**Securin (Pttg1), Mus musculus [Q9CQJ7]**

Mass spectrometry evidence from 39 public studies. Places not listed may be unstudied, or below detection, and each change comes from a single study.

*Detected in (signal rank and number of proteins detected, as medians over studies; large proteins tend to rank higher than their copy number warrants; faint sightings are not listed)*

oocytes  #750 of 3600 (4 studies, 380 to 2900)
late 1-cell embryo  #1200 of 5200 (2 studies, 820 to 1500)
germinal vesicle oocytes  #750 of 1600 (1 study)
MII oocytes  #1800 of 5200 (2 studies, 1400 to 2200)
round spermatids  #2500 of 7000 (1 study)
full-grown oocytes  #1500 of 2200 (1 study)
late 2-cell embryo  #2500 of 5200 (2 studies, 1600 to 3400)
embryonic stem cells  #3100 of 5700 (6 studies, 2000 to 4400)
Hepa 1-6 cells  #3700 of 7800 (1 study)
MutuDC cells  #3400 of 6400 (1 study)
CD8+ T cells  #3900 of 7500 (2 studies, 3100 to 4700)
embryonic fibroblasts  #4200 of 6800 (3 studies, 2900 to 4600)
spermatogonia  #4600 of 7300 (1 study)
BV-2 cells  #4600 of 7100 (2 studies, 3700 to 5600)
B16-F10 cells  #4900 of 7400 (1 study)
pluripotent stem cells  #4800 of 7000 (1 study)
testis  #6000 of 9500 (2 studies, 5400 to 6600)

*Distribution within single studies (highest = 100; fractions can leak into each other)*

late 1-cell embryo 100, MII oocytes 61, late 2-cell embryo 26
late 1-cell embryo 100, MII oocytes 58, late 2-cell embryo 53, 8-cell embryo 37, down to blastocyst 9

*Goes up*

CD3/CD28 activation for 48 h vs non-stimulated, empty vector [primary CD4+ T cells from mice transduced with an empty vector]: 1.9× (n=4)
late G1 (high phospho-Rb) vs G0/early G1 (low phospho-Rb) [activated OT-1 CD8 T cells expanded in culture from mouse lymph nodes, fixed and sorted by cell cycle phase]: 2.7× (n=3)
S phase vs late G1 phase [activated OT-1 CD8 T cells expanded in culture from mouse lymph nodes, fixed and sorted by cell cycle phase]: 2.9× (n=3)
G2 and M phase vs late G1 phase [activated OT-1 CD8 T cells expanded in culture from mouse lymph nodes, fixed and sorted by cell cycle phase]: 4× (n=3)
Usp30 knockout vs wild type, both restimulated with anti-CD3 for 4.5 h plus cycloheximide [in vitro activated cytotoxic T lymphocytes from mouse, maintained in IL-2]: 1.8× (n=4)
epiblast-like cells (48 h differentiation) vs naive embryonic stem cells, both wild type [epiblast-like cells differentiated for 48 h from mouse J1 embryonic stem cells vs naive mouse J1 embryonic stem cells cultured in 2i/LIF]: 10× (n=3)
LPS (24 h) vs untreated, in wild type cells [immortalized adult-derived mouse microglial (IMG) cells]: 1.8× (n=3)
late 1-cell embryo vs MII oocyte [mouse oocytes and preimplantation embryos]: 1.7× (n=3)
postnatal day 10 vs day 5 [oocytes isolated from mouse ovaries]: 2.1× (n=6)
postnatal day 15 vs day 10 [oocytes isolated from mouse ovaries]: 9.4× (n=6)
early pachytene vs zygotene spermatocytes [sorted male germ cells from mouse testis]: 1.6× (n=3)

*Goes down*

rapamycin vs no rapamycin, both with anti-IgM + anti-CD40 + IL-4 [primary B cells from mouse lymph nodes, activated in culture]: quantified only in IgM+CD40+IL-4 (n=3)
FOXK1 overexpression vs empty vector, both activated with CD3/CD28 for 48 h [primary CD4+ T cells from mice transduced with a Foxk1 vector vs primary CD4+ T cells from mice transduced with an empty vector]: 1.7× (n=4)
200 nM halofuginone (5 h) vs untreated, in eIF2α S/S cells [mouse embryonic fibroblasts with wild-type eIF2α (S/S)]: 1.4× (n=2)
6-AN/Cys@ZIF-8 (24 h) vs untreated [mouse Hepa1-6 hepatoma cells]: 2× (n=4)
late 2-cell embryos vs late 1-cell embryos [late 2-cell embryos of B6D2F1 mice vs late 1-cell embryos of B6D2F1 mice]: 3.8× (n=2)
late 2-cell embryo vs late 1-cell embryo [mouse oocytes and preimplantation embryos]: 1.9× (n=3)
IFN-γ activation vs resting [phagosomes isolated from RAW264.7 mouse macrophages]: 3.3× (n=3)
round spermatids vs late diplotene spermatocytes [sorted male germ cells from mouse testis]: 2.7× (n=3)

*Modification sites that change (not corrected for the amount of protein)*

S162 phosphorylation (Q9CQJ7): TNF vs untreated, both insulin-stimulated [mouse 3T3-L1 adipocytes differentiated in culture]: 3.6× higher (n=4)
S162 phosphorylation (Q9CQJ7): quizartinib (24 h) vs untreated [mouse Ba/F3 cells expressing FLT3-ITD with the insertion in the juxtamembrane domain]: 3.1× lower (n=4)
S162 phosphorylation (Q9CQJ7): day 3 vs day 1 after plating, wild-type Erk1 [mouse NIH3T3 cell clones stably expressing human Erk1]: 2.4× lower (n=3)
S162 phosphorylation (Q9CQJ7): day 3 vs day 1 after plating, Erk1 R84H [mouse NIH3T3 cell clones stably expressing human Erk1]: 2× lower (n=3)